LPC 20:3_0:0

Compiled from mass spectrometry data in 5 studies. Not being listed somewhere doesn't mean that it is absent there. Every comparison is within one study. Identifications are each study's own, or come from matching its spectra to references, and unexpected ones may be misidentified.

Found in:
basal ganglia (Mus musculus)  2 studies
cerebellum (Mus musculus)  2 studies
cerebral cortex (Mus musculus)  2 studies
hippocampus (Mus musculus)  2 studies
hypothalamus (Mus musculus)  2 studies
medulla (Mus musculus)  2 studies
midbrain (Mus musculus)  2 studies
olfactory bulb (Mus musculus)  2 studies
pons (Mus musculus)  2 studies
thalamus (Mus musculus)  2 studies
blood plasma (Homo sapiens)  1 study
blood plasma (Rattus norvegicus)  1 study

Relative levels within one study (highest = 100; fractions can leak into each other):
Mus musculus: cerebellum 100, cerebral cortex 72, olfactory bulb 69, hypothalamus 66, down to basal ganglia 39

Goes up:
lauric acid-rich diet vs normal chow, both with vehicle, in plasma of female mice with experimental autoimmune encephalomyelitis: 2.5× (n=9)

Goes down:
after meal vs before meal, control low-fat diet, in blood plasma of rats fed a low-fat control diet: 1.9× (n=10)
after meal vs before meal, high-fat diet, in blood plasma of rats fed a high-fat diet: 1.6× (n=10)
high-fat diet vs low-fat control diet, before meal, in blood plasma of rats fed a high-fat diet vs blood plasma of rats fed a low-fat control diet: 1.8× (n=10)
high-fat diet vs low-fat control diet, after meal, in blood plasma of rats fed a high-fat diet vs blood plasma of rats fed a low-fat control diet: 1.6× (n=10)